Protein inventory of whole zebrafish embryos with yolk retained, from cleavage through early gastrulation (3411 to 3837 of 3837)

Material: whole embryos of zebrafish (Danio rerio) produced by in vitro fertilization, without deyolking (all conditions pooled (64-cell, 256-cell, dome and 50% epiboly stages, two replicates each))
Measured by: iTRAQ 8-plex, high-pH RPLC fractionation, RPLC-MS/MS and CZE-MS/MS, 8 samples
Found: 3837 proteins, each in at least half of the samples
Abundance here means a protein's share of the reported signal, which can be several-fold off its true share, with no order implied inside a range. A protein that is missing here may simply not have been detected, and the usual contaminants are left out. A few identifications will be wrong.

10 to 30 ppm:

| id | protein |
| --- | --- |
| A0A0G2KIQ1 |  |
| A0A0R4IBU5 |  |
| A0A0R4IVZ7 |  |
| A0A0R4IWA5 |  |
| A0A0R4IY38 |  |
| A0A286Y8N3 |  |
| A0A2R8Q265 |  |
| A0A2R8QNE5 |  |
| A0A2R9YJI1 |  |
| A3QJX4 |  |
| A5WUQ7 |  |
| A5WVQ0 |  |
| A9C4A2 |  |
| adka | Adenosine kinase |
| anapc1 | Anaphase-promoting complex subunit 1 |
| anapc4 | Anaphase-promoting complex subunit 4 |
| anapc7 | Anaphase-promoting complex subunit 7 |
| apaf1 | Apoptotic protease-activating factor 1 |
| arfgef1 | ADP-ribosylation factor guanine nucleotide-exchange factor 1 (brefeldin A-inhibited) |
| arhgap17a | Rho GTPase-activating protein 17 |
| arpc3 | Actin-related protein 2/3 complex subunit 3 |
| atad2b | ATPase family AAA domain-containing protein 2 |
| B0S5B7 |  |
| B0S7S1 |  |
| B0UYQ7 |  |
| B8A6D2 |  |
| babam1 | BRISC and BRCA1-A complex member 1 |
| braf | non-specific serine/threonine protein kinase |
| ccdc51 | Coiled-coil domain-containing 51 |
| ccdc9 | Coiled-coil domain-containing 9 |
| cdc123 | Translation initiation factor eIF2 assembly protein |
| cenpq | Centromere protein Q |
| cenps | Centromere protein S |
| cenpx | Centromere protein X |
| cep43 | Centrosomal protein 43 |
| cmpk | UMP-CMP kinase |
| cog5 | Conserved oligomeric Golgi complex subunit 5 |
| commd1 | COMM domain-containing protein 1 |
| ctcf | Transcriptional repressor CTCF |
| dctd | Deoxycytidylate deaminase |
| ddx56 | Probable ATP-dependent RNA helicase DDX56 |
| dipk2ab | Divergent protein kinase domain 2Ab |
| dtx3lb.2 | E3 ubiquitin-protein ligase |
| e2f6 | Si:ch211-195d17.2 |
| E7EYC3 |  |
| E7EZK3 |  |
| E7F263 |  |
| E7F4A7 |  |
| E7FBU7 |  |
| E9QC45 |  |
| emc2 | ER membrane protein complex subunit 2 |
| ergic3 | Endoplasmic reticulum-Golgi intermediate compartment protein 3 |
| F1Q7Z4 |  |
| F1Q8A0 |  |
| F1Q9D6 |  |
| F1QYM0 |  |
| F1QZU5 |  |
| F1R1I6 |  |
| F1R1W1 |  |
| F1R3W1 |  |
| F1R809 |  |
| F1RA89 |  |
| F1RAP6 |  |
| F1RDR2 |  |
| F6P2J8 |  |
| F8W501 |  |
| fbxo3 | F-box only protein 3 |
| fryl | Furry homolog,-like |
| gabpb2a | GA-binding protein subunit beta-2a |
| gale | UDP-glucose 4-epimerase |
| gbp2 | Guanylate-binding protein 2 |
| gtf2h4 | SH3 domain-binding protein 5 |
| gtse1 | G-2 and S-phase-expressed 1 |
| hexim1 | Protein HEXIM1 |
| hibch | 3-hydroxyisobutyryl-CoA hydrolase, mitochondrial |
| ice2 | Interactor of little elongator complex ELL subunit 2 |
| ikbkg | NF-kappa-B essential modulator |
| ints7 | Integrator complex subunit 7 |
| katna1 | Katanin p60 ATPase-containing subunit A1 |
| kif20a | Kinesin-like protein |
| kif20ba | Kinesin family member 20Ba |
| kifbp | KIF-binding protein |
| lhpp | Phospholysine phosphohistidine inorganic pyrophosphate phosphatase |
| lsm12a | Protein LSM12 homolog A |
| lxn | Latexin |
| mapk14b | Mitogen-activated protein kinase 14B |
| max | Protein max |
| meak7 | MTOR-associated protein MEAK7 |
| mfge8b | Milk fat globule EGF and factor V/VIII domain containing b precursor |
| mios | GATOR2 complex protein MIOS |
| morc2 | ATPase MORC2 |
| mpi | Mannose-6-phosphate isomerase |
| mrpl4 | Large ribosomal subunit protein uL4m |
| mrps17 | Small ribosomal subunit protein uS17m |
| mtfr2 | Mitochondrial fission regulator 2 |
| mtmr3 | phosphatidylinositol-3,5-bisphosphate 3-phosphatase |
| mycbp2 | E3 ubiquitin-protein ligase MYCBP2 |
| mylk5 | Myosin light chain kinase, smooth muscle isoform X1 |
| myo1cb | Unconventional myosin-Ic |
| naa25 | N-alpha-acetyltransferase 25, NatB auxiliary subunit |
| ndc80 | Kinetochore protein NDC80 homolog |
| ndel1b/ndel1a | Nuclear distribution protein nudE-like 1-B |
| noa1 | Nitric oxide-associated 1 |
| nudt22 | Nudix (nucleoside diphosphate-linked moiety X)-type motif 22 |
| pcmtl | Protein-L-isoaspartate O-methyltransferase |
| pdcl3 | Phosducin-like protein 3 |
| ppp1r12a | Protein phosphatase 1 regulatory subunit 12A |
| ppp6c | Serine/threonine-protein phosphatase |
| prmt9 | Protein arginine N-methyltransferase 9 |
| Q08CD9 |  |
| Q1LVM3 |  |
| Q5RHJ9 |  |
| Q5RID1 |  |
| Q6DRG4 |  |
| rab1ab | RAB1A, member RAS oncogene family |
| rbm39a | RNA-binding motif protein 39a |
| rcor2 | REST corepressor 2 |
| rhobtb4 | Rho-related BTB domain-containing protein 1 |
| rpain | RPA-interacting protein |
| rpp40 | Ribonuclease P 40 subunit like |
| rrbp1b | Ribosome-binding protein 1b |
| si:dkeyp-34c12.1 | Si:dkeyp-34c12.1 |
| sin3aa | Paired amphipathic helix protein Sin3a |
| slc12a2 | Solute carrier family 12 member 2 |
| slc25a20 | Mitochondrial carnitine/acylcarnitine carrier protein |
| slc38a7 | Sodium-coupled neutral amino acid transporter 7 |
| smarca2 | Probable global transcription activator SNF2L2 |
| snx29 | Sorting nexin 29 |
| specc1lb | Cytospin-A |
| src/fyna/fynb/… | Proto-oncogene tyrosine-protein kinase Src |
| srpra | SRP receptor subunit alpha |
| srrm2 | Serine/arginine repetitive matrix 2 |
| srsf7a | Serine and arginine rich splicing factor 7a isoform X2 |
| ssna1 | Microtubule nucleation factor SSNA1 isoform X1 |
| supt7l | STAGA complex 65 subunit gamma |
| tcea2 | Transcription elongation factor |
| tdp2 | Tyrosyl-DNA phosphodiesterase 2 |
| thyn1 | Thymocyte nuclear protein 1 |
| timm10b | Mitochondrial import inner membrane translocase subunit Tim10 B |
| tmed8 | Protein TMED8 |
| tmem11 | Transmembrane protein 11, mitochondrial |
| tmem192 | Transmembrane protein 192 |
| tonsl | Tonsoku-like protein |
| tpm4a | Tropomyosin 4 |
| trmt5 | tRNA (guanine(37)-N(1))-methyltransferase |
| tsc2 | Tuberin |
| tubgcp4 | Gamma-tubulin complex component |
| txlng | Gamma-taxilin |
| tyw5 | tRNA wybutosine-synthesizing protein 5 |
| ube2g1a | Ubiquitin-conjugating enzyme E2 G1 |
| ube4a | Ubiquitin conjugation factor E4 A |
| ubl7b | Ubiquitin-like 7 |
| uqcrh | Cytochrome b-c1 complex subunit 6 |
| utp6 | U3 small nucleolar RNA-associated protein 6 homolog |
| wdr11 | WD repeat-containing protein 11 |
| wdr35 | WD repeat-containing protein 35 |
| wdr44 | WD repeat-containing protein 44 |
| X1WEW2 |  |
| xpc | DNA repair protein complementing XP-C cells |
| ylpm1 | YLP motif-containing protein 1 |
| zgc:56556 | UPF0489 protein C5orf22 homolog |

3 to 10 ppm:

| id | description |
| --- | --- |
| A0A0G2KYP4 |  |
| A0A0G2LAX4 |  |
| A0A0J9YIW5 |  |
| A0A0R4IBL4 |  |
| A0A0R4IC01 |  |
| A0A0R4ICH5 |  |
| A0A0R4ILY1 |  |
| A0A0R4ISR8 |  |
| A0A0R4ITB8 |  |
| A0A0R4ITC3 |  |
| A0A0R4IWJ1 |  |
| A0A0R4IXI8 |  |
| A0A0R4IY76 |  |
| A0A0R4IYD0 |  |
| A0A2R8Q249 |  |
| A0A2R8Q5M9 |  |
| A0A2R8QAY9 |  |
| A0A2R8QBA6 |  |
| acsbg2 | Long-chain-fatty-acid--CoA ligase ACSBG2 |
| acsl4b | long-chain-fatty-acid--CoA ligase |
| adnpa | Activity-dependent neuroprotective protein a |
| afg3l1 | Mitochondrial inner membrane m-AAA protease component AFG3L1 |
| akt2 | non-specific serine/threonine protein kinase |
| ano10 | Anoctamin-10 |
| aplp2 | Amyloid beta (A4) precursor-like protein 2 |
| arl2bp | ADP-ribosylation factor-like protein 2-binding protein |
| armc1 | Armadillo repeat-containing protein 1 |
| arpc5b | Actin-related protein 2/3 complex subunit 5 |
| b3gat3 | Galactosylgalactosylxylosylprotein 3-beta-glucuronosyltransferase |
| B8JID6 |  |
| bap1 | Ubiquitin carboxyl-terminal hydrolase BAP1 |
| birc5b | Baculoviral IAP repeat-containing 5b |
| bxdc2 | Ribosome biogenesis protein BRX1 homolog |
| caap1 | Caspase activity and apoptosis inhibitor 1 |
| ccdc43 | Coiled-coil domain-containing protein 43 |
| ccdc97 | Coiled-coil domain-containing 97 |
| cdc23 | Cyclosome subunit 8 |
| cdr2l | Cerebellar degeneration-related protein 2-like |
| cetn4 | Centrin 4 |
| cfdp1 | Craniofacial development protein 1 |
| chek1 | Serine/threonine-protein kinase CHK1 |
| chuk | Inhibitor of nuclear factor kappa-B kinase subunit alpha |
| clcn5b | Chloride channel protein |
| clcn7 | Chloride channel protein |
| clp1 | Polyribonucleotide 5'-hydroxyl-kinase Clp1 |
| cox5aa | Cytochrome c oxidase subunit 5A, mitochondrial |
| crkl | Crk-like protein |
| cst14a.1 | Cystatin-B |
| ctu2 | Cytoplasmic tRNA 2-thiolation protein 2 |
| dbi | Acyl-CoA-binding protein |
| dcaf11 | DDB1- and CUL4-associated factor 11 |
| dcun1d2a | DCN1-like protein |
| ddit4 | DNA damage-inducible transcript 4 protein |
| ddx54 | ATP-dependent RNA helicase DDX54 |
| dipk1a | Divergent protein kinase domain 1A |
| dpcd | Protein DPCD |
| dzip1l | Cilium assembly protein DZIP1L |
| E7EYK8 |  |
| E7F351 |  |
| E7F3E1 |  |
| E7F4S2 |  |
| E7F525 |  |
| E9QCI9 |  |
| E9QGU1 |  |
| ecm1b | Extracellular matrix protein 1b |
| edem2 | alpha-1,2-Mannosidase |
| eef1e1 | Eukaryotic translation elongation factor 1 epsilon-1 |
| ephx5 | Epoxide hydrolase 5 |
| eral1 | GTPase Era, mitochondrial |
| ercc3 | General transcription and DNA repair factor IIH helicase/translocase subunit XPB |
| exosc10 | Exosome complex component 10 |
| F1Q7P7 |  |
| F1Q9U6 |  |
| F1QAX6 |  |
| F1QB50 |  |
| F1QHN1 |  |
| F1QMM1 |  |
| F1QMW2 |  |
| F1QNL8 |  |
| F1QNX8 |  |
| F1QPL4 |  |
| F1QSX8 |  |
| F1QUZ5 |  |
| F1QV56 |  |
| F1QWG8 |  |
| F1QZ92 |  |
| F1R1V6 |  |
| F1R1Z6 |  |
| F1R684 |  |
| F1R863 |  |
| F1R989 |  |
| F1R9P1 |  |
| F1RA21 |  |
| F1RB68 |  |
| F1RC73 |  |
| f8a | Uncharacterized protein isoform X2 |
| fbln1 | Fibulin-1 |
| flad1 | FAD synthase |
| ghdc | GH3 domain-containing |
| gla | Alpha-galactosidase |
| gng10 | Guanine nucleotide-binding protein subunit gamma |
| golga1 | Golgin subfamily A member 1 |
| golga7 | Golgin subfamily A member 7 |
| gpatch11 | G patch domain-containing protein 11 |
| gpt2l | Alanine aminotransferase 2-like |
| gtpbp10 | GTP-binding protein 10 |
| gtpbp3 | 5-taurinomethyluridine-[tRNA] synthase subunit GTPB3, mitochondrial |
| haus8 | Si:ch211-153a8.4 |
| hddc2 | 5'-deoxynucleotidase HDDC2 |
| hspbap1 | HSPB1-associated protein 1 homolog |
| hyou1 | Hypoxia up-regulated protein 1 |
| igf2bp1 | Insulin-like growth factor 2 mRNA-binding protein 1 |
| immp2l | Mitochondrial inner membrane protease subunit 2 |
| impact | Protein IMPACT |
| ints5 | Integrator complex subunit 5 |
| kctd10 | BTB/POZ domain-containing adapter for CUL3-mediated RhoA degradation protein 3 |
| lamtor2 | Ragulator complex protein LAMTOR2 |
| laptm4a | Lysosomal-associated transmembrane protein 4A |
| llgl2 | LLGL scribble cell polarity complex component 2 |
| lrrc57 | Leucine-rich repeat-containing protein 57 |
| mecr | Enoyl-[acyl-carrier-protein] reductase, mitochondrial |
| med14 | Mediator of RNA polymerase II transcription subunit 14 |
| med16 | Mediator of RNA polymerase II transcription subunit 16 |
| mfsd2aa/mfsd2ab | Sodium-dependent lysophosphatidylcholine symporter 1-A |
| mlst8 | Target of rapamycin complex subunit lst8 |
| mob4 | MOB-like protein phocein |
| mospd1 | Motile sperm domain-containing protein 1 |
| mrps11 | Small ribosomal subunit protein uS11m |
| mta3 | Metastasis-associated 1 family, member 3 |
| mvb12a | Multivesicular body subunit 12A |
| nhp2 | H/ACA ribonucleoprotein complex subunit 2-like protein |
| nop56 | Nucleolar protein 56 |
| nop9 | NOP9 nucleolar protein |
| nsa2 | Ribosome biogenesis protein NSA2 homolog |
| nubpl | Iron-sulfur cluster transfer protein NUBPL |
| nudt17 | m7GpppN-mRNA hydrolase NUDT17 |
| ocrl | Inositol polyphosphate 5-phosphatase OCRL |
| oplah | 5-oxoprolinase |
| osbpl3a | Oxysterol-binding protein |
| otud5a | OTU domain-containing protein 5-A |
| pgghg | Protein-glucosylgalactosylhydroxylysine glucosidase |
| pgp | Glycerol-3-phosphate phosphatase |
| pigk | GPI-anchor transamidase |
| polh | DNA polymerase eta |
| polr2f | DNA-directed RNA polymerases I, II, and III subunit RPABC2 |
| pon3.1 | Paraoxonase |
| pou4f2 | POU domain protein |
| ppm1h | Protein phosphatase 1H |
| ppp1r14aa | Protein phosphatase 1 regulatory subunit 14A |
| prozb | Protein Z, vitamin K-dependent plasma glycoprotein b |
| psmg2 | Proteasome assembly chaperone 2 |
| ptpn23a | Tyrosine-protein phosphatase non-receptor type 23 |
| ptpn2b | Tyrosine-protein phosphatase non-receptor type |
| Q1LV27 |  |
| Q1LX30 |  |
| Q1LXW2 |  |
| Q32PQ9 |  |
| Q5RGR6 |  |
| Q5TYT6 |  |
| Q6DRN8 |  |
| Q7SZW8 |  |
| rad1 | Cell cycle checkpoint protein RAD1 |
| rbm14a | RNA-binding motif protein 14a |
| riok2 | Serine/threonine-protein kinase RIO2 |
| rreb1a | Ras-responsive element-binding protein 1 |
| rwdd1 | RWD domain-containing protein 1 |
| samm50a/samm50b | Sorting and assembly machinery component 50 homolog A |
| scaper | S phase cyclin A-associated protein in the endoplasmic reticulum |
| sema6ca | Semaphorin-2A |
| serbp1b | SERPINE1 mRNA-binding protein 1 isoform X1 |
| serinc2 | Serine incorporator 2 |
| serpine1 | Plasminogen activator inhibitor 1 |
| sestd1 | SEC14 domain and spectrin repeat-containing protein 1 |
| setd3 | Actin-histidine N-methyltransferase |
| setdb1b | Histone-lysine N-methyltransferase SETDB1-B |
| si:ch211-11n16.2 | Si:ch211-11n16.2 |
| si:ch211-199g17.2 | Si:ch211-199g17.2 |
| si:ch73-238c9.1 | Si:ch73-238c9.1 |
| si:ch73-303b9.1 | Si:ch73-303b9.1 |
| si:ch73-390b10.2 | Golgi pH regulator |
| si:ch73-40i7.5 | Amyloid-beta A4 precursor protein-binding family A member 3 |
| si:dkey-219c3.2 | Si:dkey-219c3.2 |
| si:dkey-28b4.8 | Calcium-transporting ATPase |
| si:dkey-96g2.1 | Si:dkey-96g2.1 |
| si:dkeyp-104h9.5 | Si:dkeyp-104h9.5 |
| si:dkeyp-20g2.1 | Coiled-coil alpha-helical rod protein 1 |
| sigmar1 | Sigma non-opioid intracellular receptor 1 |
| sirt5 | NAD-dependent protein deacylase sirtuin-5, mitochondrial |
| slc38a10 | Solute carrier family 38 member 10 |
| smad4a | Mothers against decapentaplegic homolog |
| smarcal1 | SWI/SNF-related matrix-associated actin-dependent regulator of chromatin subfamily A-like protein 1 |
| spg21 | Maspardin |
| spint1a | Low-density lipoprotein receptor-related protein 11 |
| srsf10b | Serine/arginine-rich splicing factor 10 |
| steep1 | STING ER exit protein |
| stx10 | Syntaxin-10 |
| sumo1 | Small ubiquitin-related modifier 1 |
| synj1 | Synaptojanin-1 |
| talpid3 | Protein TALPID3 |
| tfcp2 | Transcription factor CP2 |
| thtpa | Thiamine-triphosphatase |
| tmed5 | Transmembrane emp24 domain-containing protein 5 precursor |
| tmem230b | Transmembrane protein 230 |
| tmem55ba | Type I phosphatidylinositol 4,5-bisphosphate 4-phosphatase-A |
| triap1 | TP53-regulated inhibitor of apoptosis 1 |
| trim25 | RING-type E3 ubiquitin transferase |
| trio | Triple functional domain protein |
| trmt112 | Multifunctional methyltransferase subunit TRM112-like protein |
| trmt61b | tRNA (adenine(58)-N(1))-methyltransferase |
| ube2d3 | E2 ubiquitin-conjugating enzyme |
| uck2a/uck1 | Uridine-cytidine kinase 2-A |
| utp20 | Small subunit processome component 20 homolog |
| vps36 | Vacuolar protein-sorting-associated protein 36 |
| vti1b | Vesicle transport through interaction with t-SNAREs 1B |
| wdr45 | WD repeat domain phosphoinositide-interacting protein 4 |
| wdtc1 | WD and tetratricopeptide repeats 1 |
| wiza | Protein Wiz isoform X1 |
| wu:fj29h11 | Wu:fj29h11 |
| X1WD55 |  |
| X1WFH0 |  |
| xirp2a | Xin actin-binding repeat-containing 2a |
| xpot | Exportin-T |
| zc3h14 | Zinc finger CCCH domain-containing protein 14 |
| zdhhc18b | Palmitoyltransferase ZDHHC18-B |
| zgc:175136 | Uncharacterized protein LOC100136863 precursor |
| znf346 | Zinc finger protein 346 |
| znf598 | E3 ubiquitin-protein ligase ZNF598 |
| zp3a.1 | Zona pellucida sperm-binding protein 3 |

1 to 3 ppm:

| gene or accession | protein name |
| --- | --- |
| A0A0G2L0S9 |  |
| A0A0G2L6L0 |  |
| A0A0H2UKT2 |  |
| A0A0R4IHD6 |  |
| A0A0R4ISK5 |  |
| A0A0R4IU10 |  |
| A0A2R8Q6M5 |  |
| actc1b | Actin alpha cardiac muscle 1b |
| arfrp1 | ADP-ribosylation factor-related protein 1 |
| csad | Csad protein |
| dag1 | Dystroglycan 1 |
| dohh | Deoxyhypusine hydroxylase |
| dusp22a | Dual specificity protein phosphatase 22-A |
| E7FFB1 |  |
| F1QCP9 |  |
| F1R6P4 |  |
| gclc | Glutamate--cysteine ligase |
| mynn | Myoneurin |
| nrde2 | NRDE-2, necessary for RNA interference, domain-containing |
| pak4 | non-specific serine/threonine protein kinase |
| pald1 | Paladin |
| pex13 | Peroxisomal membrane protein PEX13 |
| pms2 | Mismatch repair endonuclease PMS2 |
| prodha | Proline dehydrogenase |
| prom1a | Prominin-1-A |
| qrich1 | Glutamine-rich 1 |
| scamp2l | Secretory carrier-associated membrane protein |
| swi5 | DNA repair protein SWI5 homolog |
| trmt1 | tRNA (guanine(26)-N(2))-dimethyltransferase |
| wdr59 | GATOR2 complex protein WDR59 isoform X2 |
| wdr91 | WD repeat-containing protein 91 |
| zgc:136318 | Granulin 1 |

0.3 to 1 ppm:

| gene or accession | description |
| --- | --- |
| F1Q9K0 |  |
| msh3 | DNA mismatch repair protein MSH3 |
| saraf | Store-operated calcium entry-associated regulatory factor |
| wu:fc17e06 | Transmembrane protein 263-B-like |

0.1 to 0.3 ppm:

E9QIA2
F1QUY2